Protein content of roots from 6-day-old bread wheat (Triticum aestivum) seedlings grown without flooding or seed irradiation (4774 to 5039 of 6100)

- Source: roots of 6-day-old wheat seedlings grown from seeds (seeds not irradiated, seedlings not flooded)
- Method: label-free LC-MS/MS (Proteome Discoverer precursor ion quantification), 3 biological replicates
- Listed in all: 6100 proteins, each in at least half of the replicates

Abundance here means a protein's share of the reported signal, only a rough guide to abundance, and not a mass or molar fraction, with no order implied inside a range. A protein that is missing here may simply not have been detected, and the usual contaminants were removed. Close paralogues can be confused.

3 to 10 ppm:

| Id | Protein id | Protein |
| --- | --- | --- |
| A0A0F7GA49 | A0A0F7GA49 | WSI18 protein |
| A0A1D6B653 | A0A1D6B653 | MSP domain-containing protein |
| A0A3B5XVK4 | A0A3B5XVK4 | Germin-like protein |
| A0A3B5Y5Q8 | A0A3B5Y5Q8 | Fe2OG dioxygenase domain-containing protein |
| A0A3B5YTN2 | A0A3B5YTN2 | Aminotran_1_2 domain-containing protein |
| A0A3B5Z1E6 | A0A3B5Z1E6 | Peroxidase |
| A0A3B6A144 | A0A3B6A144 | Negatively light-regulated protein |
| A0A3B6AU55 | A0A3B6AU55 | Histone deacetylase |
| A0A3B6AWS8 | A0A3B6AWS8 | Uncharacterized protein |
| A0A3B6B8Q6 | A0A3B6B8Q6 | Dihydroorotate dehydrogenase (quinone), mitochondrial |
| A0A3B6CHZ5 | A0A3B6CHZ5 | DUF952 domain-containing protein |
| A0A3B6FS43 | A0A3B6FS43 | 1,3-beta-glucan synthase |
| A0A3B6HXV8 | A0A3B6HXV8 | Transducin beta-like protein 2 |
| A0A3B6INN7 | A0A3B6INN7 | Phytanoyl-CoA dioxygenase |
| A0A3B6JGQ8 | A0A3B6JGQ8 | CCT-theta |
| A0A3B6JIK0 | A0A3B6JIK0 | K Homology domain-containing protein |
| A0A3B6JKM6 | A0A3B6JKM6 | Selenoprotein K |
| A0A3B6KRV1 | A0A3B6KRV1 | SKP1-like protein |
| A0A3B6MWE0 | A0A3B6MWE0 | Sulfotransferase |
| A0A3B6N1S1 | A0A3B6N1S1 | ACB domain-containing protein |
| A0A3B6N206 | A0A3B6N206 | Tr-type G domain-containing protein |
| A0A3B6NSX0 | A0A3B6NSX0 | ATP synthase subunit O, mitochondrial |
| A0A3B6PHK8 | A0A3B6PHK8 | DUF3456 domain-containing protein |
| A0A3B6QEN0 | A0A3B6QEN0 | Rhodanese domain-containing protein |
| A0A3B6QFG7 | A0A3B6QFG7 | BRO1 domain-containing protein |
| A0A3B6R885 | A0A3B6R885 | 3-phosphoshikimate 1-carboxyvinyltransferase |
| A0A3B6S9Y3 | A0A3B6S9Y3 | Abhydrolase_3 domain-containing protein |
| A0A3B6SGW3 | A0A3B6SGW3 | Stromal processing peptidase, chloroplastic |
| A0A3B6U5M5 | A0A3B6U5M5 | Peroxidase |
| A0A481S232 | A0A481S232 | Auxin-repressed 12.5 kDa protein |
| A7UME2 | A7UME2 | Xylanase inhibitor 725ACCN |
| Acc-2 | B2ZGK3 | Acetyl-CoA carboxylase |
| ATG7c | U3PVX1 | Autophagy-related protein 7c |
| ATG8b | U3Q019 | Autophagy-related protein |
| CAMPLR22A2D_LOCUS1790 | A0A2X0S3L7 | Genome assembly, chromosome: II |
| CAMPLR22A2D_LOCUS2054 | A0A7H4LFQ6 | Histone H2A |
| CAMPLR22A2D_LOCUS250 | A0A7H4LAM2 | Genome assembly, chromosome: II |
| CAMPLR22A2D_LOCUS324 | A0A7H4LAU3 | Sulfotransferase |
| CAMPLR22A2D_LOCUS3245 | A0A1D5UMI1 | Genome assembly, chromosome: II |
| CAMPLR22A2D_LOCUS354 | A0A7H4LAX5 | Genome assembly, chromosome: II |
| CAMPLR22A2D_LOCUS4081 | A0A1D6RPB6 | Genome assembly, chromosome: II |
| CAMPLR22A2D_LOCUS4112 | A0A1D5UT42 | Genome assembly, chromosome: II |
| CAMPLR22A2D_LOCUS4888 | A0A7H4LNR8 | Genome assembly, chromosome: II |
| CAMPLR22A2D_LOCUS5865 | A0A7H4LRJ1 | Genome assembly, chromosome: II |
| CAMPLR22A2D_LOCUS694 | A0A7H4LBW2 | Phosphoinositide phospholipase C |
| CBP3 | P11515 | Serine carboxypeptidase 3 |
| D1 | A0A3B6B5K4 |  |
| GATB | A0A3B6NLH2 | Glutamyl-tRNA(Gln) amidotransferase subunit B, chloroplastic/mitochondrial |
| LOC100037540 | A0A3B5XVN6 | Carboxypeptidase |
| LOC100037545 | A0A3B5XXU1 | mRNA cap-binding protein |
| LOC100037575 | Q06I93 | Fasciclin-like protein FLA13 |
| LOC100049043 | A4UQN3 | MBD2 |
| LOC123042038 | A0A3B6CCP5 | PMEI domain-containing protein |
| LOC123043219 | A0A3B6BXX6 | RanBP2-type domain-containing protein |
| LOC123043500 | A0A3B6BZ73 | Arogenate dehydratase |
| LOC123044539 | A0A3B6C3S2 | Elongator complex protein 1 |
| LOC123044908 | A0A3B5XY16 | WD_REPEATS_REGION domain-containing protein |
| LOC123045352 | A0A3B6C6N4 | CBS domain-containing protein |
| LOC123045440 | A0A3B6C789 | Succinate dehydrogenase subunit 5, mitochondrial |
| LOC123045965 | A0A3B6C9H5 | Leucine-rich repeat-containing N-terminal plant-type domain-containing protein |
| LOC123046945 | A0A3B6CGE3 | Carboxypeptidase |
| LOC123048210 | A0A3B6D4K5 | Apyrase |
| LOC123048919 | A0A3B6D949 | Peroxidase |
| LOC123049974 | A0A3B5XZC0 | 3-hydroxyisobutyryl-CoA hydrolase |
| LOC123051743 | A0A3B6D7Y6 | ANK_REP_REGION domain-containing protein |
| LOC123051953 | A0A3B5Y028 | Haloacid dehalogenase-like hydrolase domain-containing protein Sgpp |
| LOC123055768 | A0A3B5Y233 | Isopentenyl-diphosphate Delta-isomerase |
| LOC123058838 | A0A3B6EMS6 | Peroxidase |
| LOC123059856 | A0A3B6ECP1 | Uncharacterized protein |
| LOC123059949 | A0A3B6E9R7 | Alpha-glucosidase |
| LOC123060563 | A0A3B6EJB8 | Uncharacterized protein |
| LOC123061254 | A0A3B6EJ68 | Exocyst complex component |
| LOC123062917 | A0A3B6ENV7 | Clp ATPase C-terminal domain-containing protein |
| LOC123063227 | A0A3B6ET84 | MI domain-containing protein |
| LOC123063241 | A0A3B6EPI5 | PKS_ER domain-containing protein |
| LOC123063247 | A0A3B6ENW8 | 2-hydroxyacyl-CoA lyase |
| LOC123063595 | A0A3B6EUZ4 | RRM domain-containing protein |
| LOC123063605 | A0A3B6EQX9 | Alpha-MPP |
| LOC123065069 | A0A3B6FJF4 | Acetyltransferase |
| LOC123066460 | A0A3B6FZU6 | Peptidase A1 domain-containing protein |
| LOC123069776 | A0A3B5Y6Y9 | Glucan endo-1,3-beta-D-glucosidase |
| LOC123069780 | A0A3B6FPI7 | RWD domain-containing protein |
| LOC123069818 | A0A3B6FM34 | SMK-1 domain-containing protein |
| LOC123069960 | A0A3B6FLY0 | Uncharacterized protein |
| LOC123070954 | A0A3B6FQY5 | GTD-binding domain-containing protein |
| LOC123071137 | A0A3B6FRP9 | Protein kinase domain-containing protein |
| LOC123074352 | A0A3B6GTQ1 | Uncharacterized protein |
| LOC123077052 | A0A3B6GMU9 | GTD-binding domain-containing protein |
| LOC123078284 | A0A3B6GQP5 | Gamma carbonic anhydrase 1, mitochondrial |
| LOC123078303 | A0A3B6EEZ3 | FAM91 N-terminal domain-containing protein |
| LOC123078495 | A0A3B6GRG0 | LRRNT_2 domain-containing protein |
| LOC123078756 | A0A3B6GXK2 | Protein VACUOLELESS1 |
| LOC123079313 | A0A1D5WMG7 | Mitochondrial acidic protein mam33 |
| LOC123079857 | A0A3B6H1U2 | LEA_2 domain-containing protein |
| LOC123080570 | A0A3B6H0U4 | Sulfotransferase |
| LOC123080638 | A0A3B6H2A1 | Phosphotransferase |
| LOC123085324 | A0A3B6HQ17 | Imidazole glycerol phosphate synthase hisHF |
| LOC123085518 | A0A3B6HQ66 | THO1-MOS11 C-terminal domain-containing protein |
| LOC123085934 | A0A3B6HWG3 | WD_REPEATS_REGION domain-containing protein |
| LOC123085987 | A0A3B6HS75 | SCD domain-containing protein |
| LOC123087766 | A0A3B6I2U5 | Electron transfer flavoprotein subunit alpha |
| LOC123088396 | A0A3B5YUQ1 | Glycosyltransferase |
| LOC123088651 | A0A3B6I7N1 | RRM domain-containing protein |
| LOC123088667 | A0A3B6I7R0 | RING-type E3 ubiquitin transferase |
| LOC123089267 | A0A3B6IX60 | AB hydrolase-1 domain-containing protein |
| LOC123089572 | A0A3B6IVT0 | Beta_elim_lyase domain-containing protein |
| LOC123090786 | W5DSN6 | N-acetyltransferase domain-containing protein |
| LOC123091289 | A0A3B6IN43 | protein-tyrosine-phosphatase |
| LOC123091803 | A0A3B5YX83 | Lactamase_B domain-containing protein |
| LOC123092138 | A0A3B6IP72 | Beta-adaptin-like protein |
| LOC123092660 | A0A1D5XKE0 | Peroxisomal membrane protein |
| LOC123093005 | A0A3B6ITU8 | CCT-beta |
| LOC123093710 | A0A3B6IYK1 | MFS domain-containing protein |
| LOC123095925 | W5DRS3 | Glutamate decarboxylase |
| LOC123096671 | A0A3B6IPK4 | RIX1 domain-containing protein |
| LOC123097691 | A0A3B6JHY8 | Usp domain-containing protein |
| LOC123097797 | A0A3B6JLJ5 | Alpha-taxilin |
| LOC123097959 | A0A3B6JLT1 | LIM zinc-binding domain-containing protein |
| LOC123098519 | A0A3B6JLB1 | Histone-lysine N-methyltransferase |
| LOC123098606 | A0A3B6JLN2 | RRM domain-containing protein |
| LOC123098741 | A0A3B6JN56 | Uncharacterized protein |
| LOC123099118 | A0A3B6JP75 | SRP54 domain-containing protein |
| LOC123099928 | A0A3B6JIZ6 | Macro domain-containing protein |
| LOC123102010 | A0A3B6KAJ8 | RRM domain-containing protein |
| LOC123102609 | A0A3B6KE54 | Usp domain-containing protein |
| LOC123103615 | A0A3B6KHS0 | RING-type domain-containing protein |
| LOC123104371 | A0A3B6KLI7 | Fes1 domain-containing protein |
| LOC123104422 | A0A3B6KLR9 | glutathione transferase |
| LOC123104652 | A0A3B6KL62 | Glucan endo-1,3-beta-D-glucosidase |
| LOC123104959 | A0A3B6KLN0 | Deoxyhypusine synthase |
| LOC123105111 | A0A3B6KPY6 | Protein arginine N-methyltransferase 2 |
| LOC123105254 | A0A3B6KR09 | Inosine-5'-monophosphate dehydrogenase |
| LOC123105256 | A0A3B6KR13 | Alpha N-terminal protein methyltransferase 1 |
| LOC123106019 | A0A3B6KTU3 | Membrane insertase YidC/Oxa/ALB C-terminal domain-containing protein |
| LOC123107144 | A0A3B6KJD3 | Uncharacterized protein |
| LOC123110417 | A0A3B6LGK5 | WD_REPEATS_REGION domain-containing protein |
| LOC123110857 | A0A3B6LGH9 | Guanylate kinase |
| LOC123111267 | A0A3B6LJU1 | Glutamine--fructose-6-phosphate transaminase (isomerizing) |
| LOC123111855 | A0A3B6LM32 | 4-coumarate--CoA ligase |
| LOC123112599 | A0A3B6LPQ0 | S-acyltransferase |
| LOC123113259 | A0A3B6LRN5 | DNA repair protein XRCC4 |
| LOC123113660 | A0A3B6LTI7 | Histone H2A |
| LOC123113793 | A0A3B6LV84 | DUF1618 domain-containing protein |
| LOC123114173 | A0A3B6LW16 | Ferredoxin |
| LOC123116152 | A0A3B6LM20 | Uncharacterized protein |
| LOC123116485 | A0A3B6LN71 | Glycosyltransferase |
| LOC123117578 | A0A3B6LX26 | Uncharacterized protein |
| LOC123119551 | A0A3B6MK77 | Histone deacetylase |
| LOC123119642 | A0A3B6MLZ1 | Heparanase-like protein 1 |
| LOC123119938 | A0A3B6MN30 | HECT-type E3 ubiquitin transferase |
| LOC123120462 | A0A3B6MN47 | Ecm29 proteasome adaptor and scaffold |
| LOC123120465 | A0A3B6MN52 | Phosphoglycerate mutase gpmB |
| LOC123121098 | A0A3B6MQW8 | Ferrochelatase |
| LOC123122008 | A0A3B6MUC0 | DAO domain-containing protein |
| LOC123122212 | A0A3B6MWF8 | Inositol-1,3,4-trisphosphate 5/6-kinase |
| LOC123122954 | A0A3B6MZT8 | Proteasome assembly chaperone 2 |
| LOC123123414 | A0A3B6N0A0 | Peptidyl-prolyl cis-trans isomerase |
| LOC123123618 | A0A3B6N086 | Galactokinase |
| LOC123123936 | A0A3B6N4I9 | ATP-dependent DNA helicase 2 subunit KU80 |
| LOC123124883 | A0A3B6MSV5 | Cytochrome P450 |
| LOC123125364 | A0A3B6MV59 | Flavin-containing monooxygenase |
| LOC123125752 | A0A3B5YWS4 | Mitochondrial carnitine/acylcarnitine carrier-like protein |
| LOC123127931 | A0A3B5YXF8 | NADH dehydrogenase [ubiquinone] 1 alpha subcomplex assembly factor 3 |
| LOC123128577 | A0A3B6NUV9 | Peptide-methionine (R)-S-oxide reductase |
| LOC123128820 | A0A3B6NWI2 | Uncharacterized protein |
| LOC123129386 | A0A3B5YY12 | Protein kinase domain-containing protein |
| LOC123130159 | A0A3B5YZK4 | C2 domain-containing protein |
| LOC123130440 | A0A3B6NN31 | Flotillin-like |
| LOC123131307 | A0A3B6NUS8 | Germin-like protein |
| LOC123131642 | A0A3B6NJ31 | Aspartate aminotransferase |
| LOC123132230 | A0A3B6NN13 | Glycosyltransferase |
| LOC123132512 | A0A3B5YYU8 | WPP domain-containing protein |
| LOC123133571 | A0A3B6PIF3 | Histone H2A |
| LOC123135454 | A0A3B6PDJ1 | Beta-fructofuranosidase |
| LOC123136209 | A0A3B6PI62 | Aha1_N domain-containing protein |
| LOC123136647 | A0A3B5Z0H5 | DUF1618 domain-containing protein |
| LOC123136712 | A0A3B6PIJ5 | AB hydrolase-1 domain-containing protein |
| LOC123136825 | A0A3B5Z1P2 | Exocyst subunit Exo70 family protein |
| LOC123136834 | A0A3B5Z1E7 | PX domain-containing protein |
| LOC123137063 | A0A3B6PMT3 | GDSL esterase/lipase |
| LOC123137433 | A0A3B6PNW8 | Acetohydroxy-acid synthase small subunit |
| LOC123138012 | A0A3B6PPJ9 | Non-haem dioxygenase N-terminal domain-containing protein |
| LOC123142280 | A0A3B5Z2I0 | Uncharacterized protein |
| LOC123142817 | A0A3B6QLH5 | Cell morphogenesis protein N-terminal domain-containing protein |
| LOC123143581 | A0A3B6QCL2 | PWWP domain-containing protein |
| LOC123143868 | A0A3B6QEK4 | 3-hydroxyacyl-CoA dehydrogenase |
| LOC123144360 | A0A1D6AX02 | Alba domain-containing protein |
| LOC123144510 | A0A3B6QGA6 | Apoptosis inhibitor 5 |
| LOC123144934 | A0A3B6NRI7 | RNA helicase |
| LOC123145303 | A0A3B6QK76 | Glucosamine 6-phosphate N-acetyltransferase |
| LOC123145552 | A0A3B6QLB4 | Armadillo repeat-containing protein 6 |
| LOC123145743 | A0A3B6QJ48 | Isoleucyl-tRNA synthetase |
| LOC123146203 | A0A3B6QNC6 | Serine/threonine-protein phosphatase |
| LOC123146255 | A0A3B6QNJ6 | Methyltransf_2 domain-containing protein |
| LOC123147626 | A0A3B6RKM9 | Adenylate kinase |
| LOC123148651 | A0A3B6RNY6 | Uncharacterized protein |
| LOC123148699 | A0A3B6RP27 | AAA domain-containing protein |
| LOC123148870 | A0A3B6R6T1 | Acyl-coenzyme A oxidase |
| LOC123149110 | A0A3B6RMD0 | CRAL-TRIO domain-containing protein |
| LOC123149687 | A0A3B6RPL1 | Uncharacterized protein |
| LOC123149964 | A0A3B6RA44 | Monocopper oxidase-like protein SKU5 |
| LOC123150225 | A0A3B5Z6V4 | H15 domain-containing protein |
| LOC123151181 | A0A3B6REA6 | SUI1 domain-containing protein |
| LOC123154685 | A0A3B6RQV8 | AAI domain-containing protein |
| LOC123155880 | A0A3B6SJH1 | EF-hand domain-containing protein |
| LOC123156757 | A0A3B6S9J9 | Ribonucleoside-diphosphate reductase |
| LOC123157311 | A0A3B6SKZ0 | Uncharacterized protein |
| LOC123157431 | A0A3B6SJ29 | glutathione transferase |
| LOC123157817 | A0A3B6SIP9 | Nudix hydrolase domain-containing protein |
| LOC123159206 | A0A3B6SDT6 | Biotin synthase |
| LOC123159534 | A0A3B6SEH3 | Endoglucanase |
| LOC123160498 | A0A3B6SBL7 | galactinol--sucrose galactosyltransferase |
| LOC123162735 | A0A3B6SPU7 | Protein kinase domain-containing protein |
| LOC123164649 | A0A3B6TKA4 | Uncharacterized protein |
| LOC123164846 | A0A3B6TQE2 | Disease resistance R13L4/SHOC-2-like LRR domain-containing protein |
| LOC123164955 | A0A3B6TN57 | Large ribosomal subunit protein uL1c |
| LOC123164974 | A0A3B6TPH5 | CCT-alpha |
| LOC123165118 | A0A3B6TFH7 | Carboxypeptidase |
| LOC123165347 | A0A3B6TR55 | PABS domain-containing protein |
| LOC123166251 | A0A3B6TJI5 | Kinesin motor domain-containing protein |
| LOC123167096 | A0A3B6TF52 | Structural maintenance of chromosomes protein |
| LOC123167138 | A0A3B6TUV7 | BES1_N domain-containing protein |
| LOC123167678 | A0A3B6TDH8 | Uncharacterized protein |
| LOC123168392 | A0A3B6TSU6 | Sulfotransferase |
| LOC123169885 | A0A3B6TGW7 | Aldedh domain-containing protein |
| LOC123169893 | A0A3B6RNW8 | Isoleucyl-tRNA synthetase |
| LOC123170286 | A0A3B6TRJ7 | Peptidase A1 domain-containing protein |
| LOC123176726 | A0A1D6CTX7 | Protein kinase domain-containing protein |
| LOC123179989 | A0A3B5ZN33 | Phospholipase D |
| LOC123180504 | W5AC69 | EF-hand domain-containing protein |
| LOC123180716 | A0A3B5ZSJ6 | Hypoxanthine phosphoribosyltransferase |
| LOC123181175 | A0A3B5ZSK0 | RRM domain-containing protein |
| LOC123182203 | A0A3B5ZYC3 | Beta-glucosidase |
| LOC123182296 | A0A3B5ZYP8 | HECT domain-containing protein |
| LOC123182487 | A0A3B5ZXX0 | Structural maintenance of chromosomes protein 4 |
| LOC123182496 | W5A520 | SUI1 domain-containing protein |
| LOC123182798 | A0A3B6A012 | Uncharacterized protein |
| LOC123187452 | A0A3B5XTZ9 | Protein HGH1 homolog |
| LOC123188437 | A0A3B6AX74 | tRNA(Phe) (4-demethylwyosine(37)-C(7)) aminocarboxypropyltransferase |
| LOC123188634 | A0A3B6AX48 | Ulp1 protease family C-terminal catalytic domain containing protein expressed |
| LOC123188723 | A0A3B6AWX7 | Uncharacterized protein |
| LOC123188877 | A0A3B6AYB5 | Uncharacterized protein |
| LOC123189205 | A0A3B6B0N8 | Uncharacterized protein |
| LOC123190261 | A0A3B6B424 | Uncharacterized protein |
| LOC123190375 | A0A3B6B5A7 | Alpha-mannosidase |
| LOC123190493 | A0A3B6B5W2 | CDP-diacylglycerol--inositol 3-phosphatidyltransferase |
| LOC123190672 | A0A3B6B5P1 | UDP-arabinopyranose mutase |
| LOC543247 | A0A3B6NSY5 | Calponin-homology (CH) domain-containing protein |
| LOC543476 | Q03968 | Late embryogenesis abundant protein, group 3 |
| P16347 | P16347 | Endogenous alpha-amylase/subtilisin inhibitor |
| P81713 | P81713 | Bowman-Birk type trypsin inhibitor |
| PEAMT2 | C8YTM5 | Phosphoethanolamine N-methyltransferase |
| PR4A | O64392 | Wheatwin-1 |
| THI1.3 | P01543 | Purothionin A-1 |
| TRAES_3BF021500020CFD_c1 | W5D031 | Methyltransferase |
| TRAES_3BF026000070CFD_c1 | A0A080YUA1 | non-specific serine/threonine protein kinase |
| TRAES_3BF026500120CFD_c1 | W5CRV4 | Glycosyltransferase |
| TRAES_3BF030500060CFD_c1 | W5D3M9 | Pyr_redox_2 domain-containing protein |
| TRAES_3BF042100050CFD_c1 | A0A077RSA7 | EF-hand domain-containing protein |
| TRAES_3BF058300010CFD_c1 | W5D5P8 | Coatomer subunit beta |
| TRAES_3BF076000040CFD_c1 | W5CRY0 | Cytokinin riboside 5'-monophosphate phosphoribohydrolase |
| TRAES_3BF076300010CFD_c1 | W5CHP4 | V-SNARE domain-containing protein |
| TRAES_3BF082500080CFD_c1 | A0A077RT16 | MHD domain-containing protein |
| TRAES_3BF087500010CFD_c1 | W5D5R6 | Cold induced protein |
| TRAES_3BF118100070CFD_c1 | A0A077RZ03 | RRM domain-containing protein |
| TRAES_3BF168600030CFD_c1 | W5CY81 | Fe2OG dioxygenase domain-containing protein |